Schip1 – Schwannomin-interacting protein 1 in Mus musculus

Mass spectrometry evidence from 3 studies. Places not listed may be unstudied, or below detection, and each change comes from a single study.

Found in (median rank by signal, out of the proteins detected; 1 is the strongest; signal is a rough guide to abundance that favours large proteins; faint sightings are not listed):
- heart — #3300 of 6000 (1 study)
- embryonic stem cells — #5000 of 7200 (1 study)

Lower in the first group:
- SV40-immortalized mouse embryonic fibroblasts; 0.5 mM glyoxal (24 h) vs untreated: 3.2× (n=4)